== Methylthioribulose-1-phosphate dehydratase (MDE1), Candida albicans ==

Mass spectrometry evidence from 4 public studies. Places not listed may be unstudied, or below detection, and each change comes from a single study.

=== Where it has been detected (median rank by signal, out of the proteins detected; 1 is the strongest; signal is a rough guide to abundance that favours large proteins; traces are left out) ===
  cultured cells: no. 1600 of 3600 (3 studies, 680 to 2500)
  bone marrow-derived macrophages (Mus musculus with Candida albicans): no. 6400 of 9300 (1 study)

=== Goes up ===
  Candida albicans cells; 60 min copper stress vs before copper, wild type: 1.6× (n=2)